## C44E4.5 NudC domain-containing protein 1 in Caenorhabditis elegans [A6PVA1]

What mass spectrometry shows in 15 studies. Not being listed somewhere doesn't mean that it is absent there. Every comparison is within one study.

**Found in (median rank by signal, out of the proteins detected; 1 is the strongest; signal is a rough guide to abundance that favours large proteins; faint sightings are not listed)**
• young adult — #1900 of 5400 (1 study)
• embryo — #1100 of 1900 (1 study)
• whole animal — #2100 of 5000 (3 studies, 1400 to 2300)
• whole organism — #2300 of 4500 (5 studies, 1400 to 3300)
• whole body — #2800 of 5100 (3 studies, 2400 to 2800)

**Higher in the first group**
• added Sip1 vs no added chaperone, in soluble fraction of lysate from non-synchronized hsp-17 deletion Caenorhabditis elegans heated at 37 °C: 1.7x (n=4)
• day 15 vs day 1 of adulthood, wild type, in whole adult C. elegans worms: 1.8x (n=4)